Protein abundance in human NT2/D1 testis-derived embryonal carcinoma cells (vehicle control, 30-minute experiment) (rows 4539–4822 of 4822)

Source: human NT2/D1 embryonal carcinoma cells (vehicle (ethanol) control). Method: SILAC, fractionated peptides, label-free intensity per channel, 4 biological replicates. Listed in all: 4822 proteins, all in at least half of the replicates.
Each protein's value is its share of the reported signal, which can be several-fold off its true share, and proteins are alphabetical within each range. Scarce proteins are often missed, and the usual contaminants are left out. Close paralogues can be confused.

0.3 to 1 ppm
  ABCC4
  ABCC5
  ACTR3B/ACTR3C
  ADNP2
  ADO
  AFF4
  AFTPH
  AMMECR1
  ANKMY2
  APH1A
  ARHGAP12
  ARHGAP21
  ARHGAP4
  ARHGAP5
  ARHGEF40
  ASPM
  ATF7
  ATG14
  ATG2A
  ATG9A
  ATP1A2
  ATP6V0D2
  BCAR3
  BCL2L12
  BLOC1S4
  BMP7
  C9orf40
  CABLES1
  CADM1
  CAMK4
  CAPN15
  CASP6
  CCDC9
  CCL4L1/FBXO16
  CCNL2
  CDKN2AIPNL
  CEP131
  CFAP36
  CHD6
  CHST14
  CIB1
  CNOT8
  COG8
  COMMD1
  COMMD8
  CRTC2
  CTU2
  CUX1
  CUX2
  CWF19L2
  DAAM1
  DCAF16
  DCK
  DERPC
  DHRS7B
  DIP2A
  DMAC2
  DNAJC16
  DOCK6
  EFEMP1
  EGLN1/EGLN3
  EIF4ENIF1
  EIF4G3
  ELP5
  ENO3
  EPHA4
  EPS8
  ESS2
  FAM171A2
  FEM1A
  FGFR4
  FNDC3B
  FOXP1
  GEMIN8
  GOSR2
  GPN3
  GTPBP6
  GTPBP8
  HIRIP3
  IFT140
  INPP5F
  IQCB1
  IRAG1/OR52A4P
  IRAK1
  JADE1
  JADE2
  KCTD9
  KDM4B
  KIAA0319L
  KIF7
  KLHDC4
  KLHL25
  LGALS3BP
  LPAR2
  MALT1
  MAP4K3
  MAST2
  MCM8
  MEAF6
  MED30
  MIEN1
  MIS18BP1
  MPRIP
  MT-ND5
  MTG1
  MYBL2
  MYH7/MYH6
  MYO10
  MYO18A
  MZT1
  NATD1
  NEDD4
  NEFM
  NET1
  NFRKB
  NHS
  NOA1
  NOL8
  NRK
  OPLAH
  P3H4
  PALM
  PANK4
  PAXIP1
  PCIF1
  PDCD4
  PDPK1/PDPK2P
  PEX14
  PEX3
  PI4KB
  PIAS3
  PLEKHB2
  PLSCR1
  PLXND1
  PNKP
  POFUT2
  POGLUT3
  POP5
  POSTN
  PPP1R13L
  PPP1R9A
  PRKCA
  PRPF18
  PSD3
  PSRC1
  PTGFRN
  PTPRD
  Q6ZSR9 (Uncharacterized protein FLJ45252)
  RAB11FIP5
  RAB28
  RAD1
  RANGRF
  RARRES2
  RCN3
  RFK
  RFT1
  RGL2
  RLIM
  RMI1
  RMND5A/RMND5B
  RNF166
  RNF31
  RP2
  RPP25L
  RPS6KB2
  RTL8B/GSDMA
  RUSF1
  SECISBP2
  SESN2
  SLC12A4
  SLC19A1
  SLC25A15
  SLC35E1
  SLC4A2
  SLX4IP
  SMARCAL1
  SMYD3
  SNX33
  SORBS3
  SPAG5
  SPATA13/ARHGEF4
  SREBF2
  SRR
  SRSF8
  STK11IP
  SURF1
  SYNRG
  TACC1
  TAF9B
  TAOK1
  TBC1D2B
  TEAD4/TEAD1/TEAD3/…
  TEDC1
  THAP4
  THEMIS2
  THOC7
  TLK2
  TMEM192
  TMEM245
  TMEM9
  TMIE
  TNFRSF1A
  TOMM6
  TOR2A
  TOR3A
  TRIO
  TSEN2
  TSNAXIP1
  TTC17
  TTC9C
  TUT1
  TYSND1
  UBE2U/FLRT2
  URGCP
  USP34
  USP36
  USP37
  USP44/USP49
  VANGL2
  VMA22
  VPS26B
  VPS39
  VPS72
  VWA5A
  WASH2P/WASH3P/WASHC1
  WDCP
  WDR7
  WDR81
  WIPF2
  XKRX
  XPNPEP3
  ZBTB33
  ZFYVE19
  ZNF148
  ZNF318
  ZNF48
  ZNF629
  ZYG11B

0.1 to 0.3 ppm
  AMY2A/AMY2B
  ANKS1A
  BRCA1
  BTLA
  CEP250
  CIAO3
  DCX/DCLK2
  DIAPH2
  DROSHA
  ELOVL1
  ESPL1
  GDAP2
  GFI1
  GMEB2
  GTF2H1
  HDAC8
  HEATR6
  HMGXB4
  IFT56
  INTS15
  KIF1B
  MAP2
  MOSPD2
  MYO5B
  PARP2
  PARP4
  PLXNB1
  PODXL2
  PTPN14
  R3HCC1
  REEP4
  RNF185
  SNX18
  TRO
  TSPYL1
  VAMP4
  ZC3H13
  ZNF362
  ZNF414

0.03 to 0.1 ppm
  BRF1
  CEP350
  PDZD4
  PTER
  SZRD1
  WNT5A
  ZBED5